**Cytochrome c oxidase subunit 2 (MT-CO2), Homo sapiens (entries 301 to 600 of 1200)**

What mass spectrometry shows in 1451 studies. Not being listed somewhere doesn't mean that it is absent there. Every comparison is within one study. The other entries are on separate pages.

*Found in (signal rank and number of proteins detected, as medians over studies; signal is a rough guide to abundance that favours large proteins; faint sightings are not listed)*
- sensorimotor cortex	#450 of 3200 (1 study)
- A375 cells	#600 of 5600 (14 studies, middle half 350 to 1000)
- T47D cells	#490 of 3800 (7 studies, 77 to 1200)
- iPSC-derived cardiomyocyte differentiation culture	#530 of 4400 (1 study)
- SIG-M5 cells	#620 of 5800 (1 study)
- epithelial cells	#430 of 2900 (1 study)
- HaCaT cells	#440 of 3000 (8 studies, middle half 220 to 950)
- naive B cells	#460 of 3300 (2 studies, 230 to 700)
- oral squamous cell carcinoma	#550 of 4600 (1 study)
- MKN45 cells	#400 of 2400 (1 study)
- induced hepatocytes	#620 of 5900 (1 study)
- epidermis	#350 of 1900 (5 studies, 240 to 1000)
- SW480 cells	#660 of 6500 (9 studies, middle half 340 to 1200)
- frontal cortex	#500 of 3700 (5 studies, 280 to 1600)
- UMRC-2 cells	#400 of 2400 (1 study)
- imBMEP-A cells	#490 of 3500 (1 study)
- peripheral blood leukocytes	#530 of 4100 (1 study)
- GAMG cells	#690 of 7000 (2 studies, 290 to 1100)
- chorionic villi	#320 of 1500 (1 study)
- small airway	#430 of 2600 (1 study)
- RCC4 cells	#670 of 6300 (1 study)
- occipital artery	#550 of 4200 (1 study)
- OPM-2 cells	#760 of 8100 (1 study)
- lung tumor	#580 of 4700 (5 studies, 170 to 1200)
- OE19 cells	#490 of 3200 (1 study)
- femoral artery	#520 of 3600 (1 study)
- KG-1a cells	#660 of 6000 (1 study)
- Caco-2 cells	#580 of 4500 (5 studies, 320 to 1400)
- CHLA-266 cells	#450 of 2700 (1 study)
- iPSC-derived midbrain dopaminergic neurons	#710 of 6800 (2 studies, 340 to 1100)
- HFF-1 cells	#590 of 4700 (4 studies, 130 to 650)
- kidney tubulointerstitium	#720 of 6800 (1 study)
- RERF-LC-KJ cells	#500 of 3300 (1 study)
- blood platelets	#380 of 1900 (3 studies, 230 to 1000)
- honeycomb cyst airway	#520 of 3500 (1 study)
- trophoblast stem cells	#640 of 5200 (2 studies, 310 to 960)
- SET-2 cells	#680 of 5900 (1 study)
- blood	#520 of 3400 (1 study)
- HCT-15 cells	#680 of 5900 (2 studies, 260 to 1100)
- premotor cortex	#540 of 3700 (1 study)
- MCF-7 cells	#600 of 4600 (31 studies, middle half 350 to 1100)
- gastric cancer cell lines	#770 of 7500 (1 study)
- mature monocyte-derived dendritic cells (Homo sapiens with human herpesvirus 1)	#550 of 3800 (1 study)
- epidermal keratinocytes	#520 of 3400 (2 studies, 99 to 950)
- H292 cells	#370 of 1700 (1 study)
- spinal cord	#260 of 820 (1 study)
- dermal lymphatic endothelial cells	#610 of 4600 (1 study)
- Ishikawa cells	#660 of 5400 (2 studies, 200 to 1100)
- Huh7 cells (Homo sapiens with Poliovirus)	#380 of 1800 (1 study)
- vertebra	#690 of 5700 (1 study)
- intrahepatic cholangiocarcinoma cell lines	#470 of 2700 (1 study)
- iPSC-derived midbrain progenitor cells	#740 of 6700 (1 study)
- K562 cells	#700 of 5900 (20 studies, middle half 460 to 1100)
- induced regulatory T cells	#540 of 3500 (1 study)
- LP-1 cells	#830 of 8100 (1 study)
- pancreatic neuroendocrine neoplasm	#770 of 7000 (1 study)
- HD-MB03 cells	#610 of 4300 (2 studies, 270 to 940)
- SH-SY5Y cells	#780 of 7100 (13 studies, middle half 560 to 1100)
- dermal fibroblasts	#680 of 5300 (10 studies, middle half 270 to 1000)
- Huh-7 Lunet cells	#480 of 2700 (1 study)
- memory T cells	#690 of 5500 (1 study)
- platelets	#520 of 3100 (7 studies, 360 to 1700)
- placental villi (Homo sapiens with Zika virus)	#530 of 3200 (1 study)
- cancer-associated fibroblasts	#760 of 6700 (2 studies, 360 to 1200)
- THP-1 cells	#620 of 4400 (19 studies, middle half 320 to 910)
- EGI-1 cells	#710 of 5800 (1 study)
- pancreatic islets	#640 of 4700 (3 studies, 150 to 1600)
- DAOY cells	#730 of 5900 (2 studies, 340 to 1100)
- urinary bladder	#520 of 3100 (2 studies, 430 to 620)
- iPSC-derived cardioids	#640 of 4600 (1 study)
- placental villi	#540 of 3200 (1 study)
- A549 cells (Homo sapiens with Influenza A virus)	#800 of 7100 (4 studies, 160 to 930)
- breast	#420 of 1900 (5 studies, 64 to 1800)
- HCC827 cells	#650 of 4500 (2 studies, 380 to 910)
- low-grade serous ovarian cancer cells	#560 of 3400 (1 study)
- mature monocyte-derived dendritic cells	#590 of 3800 (1 study)
- carotid atherosclerotic plaque	#540 of 3000 (2 studies, 500 to 580)
- LM3 cells	#710 of 5300 (1 study)
- HFF-1 cells (Homo sapiens with Monkeypox virus)	#540 of 3000 (1 study)
- OCI-AML5 cells	#760 of 5900 (1 study)
- monocyte-derived dendritic cells	#460 of 2100 (1 study)
- iPSC-derived astrocytes	#820 of 6800 (4 studies, 43 to 1000)
- SCC-25 cells	#560 of 3300 (1 study)
- HEL92.1.7 cells	#760 of 5800 (1 study)
- induced pluripotent stem cells	#840 of 7200 (19 studies, middle half 530 to 1600)
- endometrium	#620 of 4000 (1 study)
- neutrophils	#570 of 3200 (3 studies, 460 to 760)
- AGS cells	#730 of 5300 (3 studies, 230 to 1700)
- thrombus	#480 of 2300 (1 study)
- 2-cell embryo	#790 of 6100 (1 study)
- KG-1 cells	#780 of 6000 (1 study)
- trophectoderm stem cells	#550 of 3000 (1 study)
- Huh7 cells (Homo sapiens with Zika virus)	#430 of 1800 (1 study)
- PSN1 cells	#960 of 8900 (1 study)
- NUGC cells	#480 of 2200 (1 study)
- activated CD4+ T cells	#600 of 3400 (1 study)
- decidua	#440 of 1900 (1 study)
- naive T cells	#750 of 5400 (1 study)
- skull	#670 of 4200 (2 studies, 530 to 800)
- patient-derived glioblastoma cells	#660 of 4100 (1 study)
- PEO1 cells	#820 of 6300 (1 study)
- PC-3 cells	#790 of 5800 (10 studies, middle half 700 to 940)
- germinal vesicle oocytes	#810 of 6000 (1 study)
- middle temporal gyrus	#590 of 3200 (1 study)
- blood neutrophils	#650 of 3900 (8 studies, middle half 230 to 1000)
- differentiated SH-SY5Y cells	#380 of 1300 (1 study)
- colon mucosa	#710 of 4600 (2 studies, 230 to 1200)
- intermediate monocytes	#670 of 4100 (1 study)
- HCT116 cells	#760 of 5300 (33 studies, middle half 440 to 1100)
- buccal epithelial cells	#220 of 440 (1 study)
- tubulointerstitium	#380 of 1300 (1 study)
- SK-OV-3 cells	#730 of 4800 (3 studies, 320 to 780)
- thyroid	#480 of 2100 (2 studies, 100 to 860)
- PLB-985 cells	#820 of 5900 (1 study)
- RMG-1 cells	#540 of 2500 (1 study)
- ABC-1 cells	#620 of 3300 (1 study)
- gingiva	#410 of 1400 (1 study)
- esophagus	#570 of 2800 (6 studies, 110 to 1100)
- glioblastoma	#630 of 3400 (8 studies, middle half 390 to 850)
- SK-N-BE(2) cells (Homo sapiens with Human alphaherpesvirus 3)	#810 of 5600 (1 study)
- adipose-derived stem cells	#600 of 3100 (1 study)
- lung	#630 of 3400 (9 studies, middle half 330 to 1000)
- LUHMES cells	#740 of 4700 (2 studies, 220 to 1300)
- OMM2.3 cells	#620 of 3300 (1 study)
- OV81.2 cells	#930 of 7200 (1 study)
- LS1034 cells	#970 of 7900 (1 study)
- DKFZ-BT66 cells	#830 of 5700 (1 study)
- hair shaft	#230 of 440 (2 studies, 220 to 240)
- B-ALL cells	#470 of 1800 (1 study)
- hTERT RPE-1 cells	#930 of 7100 (3 studies, 520 to 2900)
- EOL-1 cells	#850 of 5900 (1 study)
- astrocytes (Homo sapiens with Human immunodeficiency virus 1 with Severe acute respiratory syndrome coronavirus 2)	#830 of 5600 (1 study)
- NCI-H838 cells	#620 of 3100 (1 study)
- RD cells	#980 of 7700 (2 studies, 280 to 1700)
- limbal epithelial stem cells	#710 of 4100 (1 study)
- A673 cells	#860 of 5900 (2 studies, 840 to 870)
- cholangiocytes	#970 of 7500 (1 study)
- olfactory neuroepithelial cells	#600 of 2900 (1 study)
- SUM159PT cells	#830 of 5500 (5 studies, 270 to 3400)
- Jurkat cells	#890 of 6300 (14 studies, middle half 420 to 1100)
- NB1 cells	#1000 of 8300 (2 studies, 220 to 1800)
- bile	#510 of 2000 (2 studies, 440 to 570)
- low-density neutrophils	#640 of 3200 (1 study)
- RH36 cells	#740 of 4300 (1 study)
- H460 cells	#780 of 4800 (2 studies, 480 to 1100)
- SK-MEL-28 cells	#950 of 7000 (2 studies, 710 to 1200)
- colon submucosa/wall	#620 of 3000 (1 study)
- HPNE cells	#800 of 4900 (1 study)
- OCI-AML2 cells	#830 of 5200 (2 studies, 720 to 930)
- epiretinal membrane	#390 of 1200 (1 study)
- air-liquid interface bronchial epithelial cultures (Homo sapiens with Rhinovirus C)	#500 of 1900 (1 study)
- granulosa cells	#730 of 4000 (4 studies, 130 to 1500)
- HEK293T cells	#840 of 5300 (43 studies, middle half 460 to 1200)
- OCI-AML3 cells	#760 of 4300 (3 studies, 750 to 920)
- temporal artery	#750 of 4200 (1 study)
- A549-ACE2 cells (Homo sapiens with Severe acute respiratory syndrome coronavirus 2)	#880 of 5700 (3 studies, 850 to 1300)
- acute myeloid leukemia cells	#760 of 4300 (1 study)
- foreskin fibroblasts	#640 of 3000 (3 studies, 620 to 3000)
- BT-474 cells	#1000 of 7700 (2 studies, 300 to 1800)
- bone marrow mesenchymal progenitor cells	#690 of 3500 (1 study)
- epithelium overlying fibroblastic foci	#590 of 2500 (1 study)
- prostate	#590 of 2500 (3 studies, 120 to 1400)
- pancreatic cancer cell lines	#690 of 3500 (1 study)
- seminal plasma	#330 of 780 (1 study)
- LNCaP AI cells	#960 of 6700 (1 study)
- pancreatic tumor	#840 of 5100 (4 studies, 360 to 940)
- THP-1 cells (Homo sapiens with Semliki Forest virus)	#820 of 4900 (1 study)
- Flp-In T-REx 293 cells	#1100 of 8300 (1 study)
- Calu-3 cells (Homo sapiens with Severe acute respiratory syndrome coronavirus 2)	#1000 of 7400 (4 studies, 120 to 2700)
- sonicate fluid	#620 of 2700 (1 study)
- lung fibroblasts on scaffold	#230 of 390 (1 study)
- MDA-MB-231 cells	#790 of 4500 (31 studies, middle half 610 to 1700)
- pericytes	#960 of 6500 (1 study)
- subcutaneous adipose tissue	#660 of 3100 (4 studies, 420 to 1100)
- embryonic stem cells	#1000 of 7100 (6 studies, 200 to 4400)
- UPMD2 cells	#670 of 3200 (1 study)
- T cells	#730 of 3700 (7 studies, 210 to 2500)
- SW620 cells	#850 of 5000 (6 studies, 250 to 1700)
- PC-3 and PC-3M cells	#620 of 2600 (1 study)
- astrocytes (Homo sapiens with Severe acute respiratory syndrome coronavirus 2)	#900 of 5600 (1 study)
- umbilical vein endothelial cells	#880 of 5400 (5 studies, 320 to 1300)
- astrocytes	#770 of 4000 (3 studies, 390 to 780)
- melanoma	#1000 of 7300 (3 studies, 220 to 3300)
- keratinocytes	#770 of 4000 (5 studies, 360 to 830)
- aortic endothelial cells	#960 of 6100 (2 studies, 230 to 1700)
- N/TERT keratinocytes	#850 of 4700 (1 study)
- glioblastoma stem cells	#670 of 2900 (2 studies, 540 to 800)
- hematopoietic stem cells	#730 of 3500 (1 study)
- H4 neuroglioma cells	#730 of 3500 (1 study)
- ME-1 cells	#950 of 5800 (1 study)
- Huh7 cells	#1000 of 6900 (13 studies, middle half 380 to 1400)
- ML-2 cells	#950 of 5800 (1 study)
- ovary	#750 of 3600 (2 studies, 520 to 980)
- iPSC-derived podocytes	#730 of 3400 (1 study)
- U251 cells	#920 of 5400 (3 studies, 730 to 1000)
- stratum corneum	#750 of 3500 (1 study)
- THP-1 cells (Homo sapiens with Mycobacterium marinum)	#700 of 3100 (1 study)
- A549-ACE2 cells (Homo sapiens with Severe acute respiratory syndrome-related coronavirus)	#950 of 5700 (1 study)
- pancreatic duct-like organoids	#910 of 5200 (2 studies, 350 to 1500)
- SeAx cells	#750 of 3500 (1 study)
- right atrium	#920 of 5200 (2 studies, 380 to 1500)
- hESC-derived organoids	#1100 of 7200 (1 study)
- bone marrow mesenchymal stem cells	#810 of 4000 (3 studies, 230 to 3300)
- skin	#570 of 2000 (13 studies, middle half 270 to 650)
- iPSC-derived myoblasts	#970 of 5700 (1 study)
- prostate tumor xenograft	#500 of 1500 (1 study)
- HAP1 cells	#1100 of 7000 (11 studies, middle half 300 to 2600)
- RKO cells	#940 of 5200 (9 studies, middle half 630 to 1300)
- iPSC-derived cortical neurons	#960 of 5500 (2 studies, 660 to 1300)
- A549-ACE2 cells	#980 of 5700 (3 studies, 890 to 1200)
- iPSC-derived neural stem cells (Homo sapiens with Zika virus)	#500 of 1500 (1 study)
- melanoma tumor	#680 of 2700 (1 study)
- SNU-387 cells	#1000 of 6300 (2 studies, 580 to 1500)
- SUP-T1 cells	#680 of 2700 (2 studies, 370 to 990)
- naive pluripotent stem cells	#860 of 4300 (1 study)
- umbilical cord blood	#620 of 2200 (1 study)
- ovarian carcinoma	#880 of 4400 (1 study)
- kidney organoids	#820 of 3800 (2 studies, 240 to 1400)
- BT40 cells	#900 of 4600 (1 study)
- iPSC-derived astrocytes (Homo sapiens with JC polyomavirus)	#1200 of 7600 (1 study)
- PL-21 cells	#1000 of 5700 (1 study)
- neuroepithelial stem cells	#770 of 3200 (1 study)
- aortic valve	#840 of 3800 (1 study)
- peripheral nerve	#290 of 450 (1 study)
- HT-1080 cells	#970 of 5000 (5 studies, 530 to 1400)
- A1847 cells	#900 of 4400 (1 study)
- cerebral arteries	#280 of 430 (1 study)
- HFE145 cells	#670 of 2400 (1 study)
- vestibular schwannoma	#320 of 530 (1 study)
- cervix	#300 of 460 (1 study)
- HPAF-II cells	#720 of 2700 (3 studies, 310 to 1000)
- Kasumi-1 cells	#1000 of 5200 (2 studies, 960 to 1000)
- skin-derived mast cells	#890 of 4100 (1 study)
- MKN cells	#660 of 2200 (1 study)
- glomerulus	#560 of 1600 (6 studies, 33 to 850)
- HUVEC-CS cells	#1100 of 5900 (1 study)
- MM.1S cells	#1100 of 5600 (8 studies, middle half 510 to 2300)
- mural thrombus	#580 of 1700 (1 study)
- BJ-5ta cells	#1100 of 6400 (1 study)
- infrarenal aorta	#690 of 2300 (1 study)
- BE(2)-C cells	#1000 of 5400 (2 studies, 120 to 2000)
- SiHa cells (Homo sapiens with Human papillomavirus type 16)	#900 of 3900 (1 study)
- pancreatic stroma	#640 of 2000 (1 study)
- SUIT-2.028 cells	#600 of 1700 (1 study)
- MIA PaCa-2 cells	#1000 of 5100 (13 studies, middle half 720 to 2100)
- mitral valve	#780 of 3000 (1 study)
- OECM-1 cells	#1200 of 6700 (1 study)
- thymus	#800 of 3100 (1 study)
- motor cortex	#800 of 3000 (1 study)
- valve interstitial cells	#1300 of 7600 (1 study)
- saliva	#500 of 1200 (1 study)
- 1321N1 cells	#1500 of 11000 (1 study)
- SW1990 cells	#1200 of 7000 (1 study)
- HSMM-C3 cells	#950 of 4100 (1 study)
- LN-18 cells	#710 of 2300 (1 study)
- LX-2 cells	#1300 of 7300 (2 studies, 980 to 1600)
- neural progenitor cells	#1100 of 5700 (3 studies, 350 to 1200)
- pancreatic stellate cells	#980 of 4200 (1 study)
- articular chondrocytes	#1300 of 7200 (1 study)
- Panc-1 cells	#1100 of 5600 (8 studies, middle half 770 to 1600)
- HGEK-16 gingival keratinocytes (Homo sapiens with Aggregatibacter aphrophilus with Aggregatibacter actinomycetemcomitans)	#870 of 3300 (1 study)
- HSB-2 cells	#870 of 3300 (1 study)
- WaGa cells (Homo sapiens with Merkel cell polyomavirus)	#980 of 4200 (1 study)
- HGEK-16 gingival keratinocytes (Homo sapiens with Aggregatibacter aphrophilus)	#870 of 3300 (1 study)
- OVCAR-8 cells	#1200 of 6000 (3 studies, 510 to 3700)
- Huh1 cells	#1200 of 5900 (2 studies, 610 to 1700)
- cultured adipocytes	#1200 of 6000 (1 study)
- HBEC3-KT cells	#1000 of 4600 (1 study)
- C-28/I2 cells	#950 of 3800 (1 study)
- 2102Ep cells	#870 of 3200 (1 study)
- N/TERT-1 keratinocytes	#1300 of 6900 (1 study)
- iPSC-derived neural stem cells (Homo sapiens with Dengue virus)	#600 of 1500 (1 study)
- HGEK-16 gingival keratinocytes (Homo sapiens with Aggregatibacter actinomycetemcomitans)	#890 of 3300 (1 study)
- fibroblastic foci	#690 of 2000 (2 studies, 210 to 1200)
- testis	#970 of 3900 (2 studies, 750 to 1200)
- lung microvascular endothelial cells	#1100 of 4600 (1 study)
- CD4+CCR6+ T cells	#1100 of 5000 (1 study)
- retinal pigment epithelium	#1300 of 7100 (1 study)
- cerebral organoids	#1200 of 5400 (9 studies, middle half 1000 to 1400)
- lentoid bodies	#1500 of 8700 (1 study)
- SKM-1 cells	#1200 of 6000 (1 study)
- synovial fibroblasts	#1000 of 4100 (2 studies, 770 to 1300)
- Huh7 cells (Homo sapiens with SARS coronavirus)	#1300 of 6500 (1 study)
- JeKo-1 cells	#1200 of 5500 (1 study)
- PL45 cells	#800 of 2500 (1 study)
- HGEK-16 gingival keratinocytes	#900 of 3100 (1 study)
- visceral adipose tissue	#770 of 2300 (3 studies, 380 to 1100)
- WPMY-1 cells	#900 of 3100 (1 study)
- seminal vesicle	#700 of 1800 (1 study)
- THP-1 macrophages	#1000 of 4000 (10 studies, middle half 680 to 1500)
- cortical organoids	#1100 of 4900 (4 studies, 720 to 2600)
- LN-229 cells	#870 of 2900 (1 study)
- pericytes (Homo sapiens with Severe acute respiratory syndrome coronavirus 2)	#1300 of 6500 (1 study)
- A549 cells (Homo sapiens with Severe acute respiratory syndrome coronavirus 2)	#1000 of 4100 (4 studies, 460 to 2300)
- COR-L24 cells	#1500 of 8500 (1 study)
- SU-DIPGXIII cells	#840 of 2600 (1 study)
- triple-negative breast cancer cells	#780 of 2300 (1 study)
- DLD-1 cells	#1100 of 4200 (8 studies, middle half 680 to 1700)
- MDA-MB-468 cells	#1200 of 5600 (5 studies, 540 to 1600)
- Capan-2 cells	#810 of 2400 (3 studies, 670 to 940)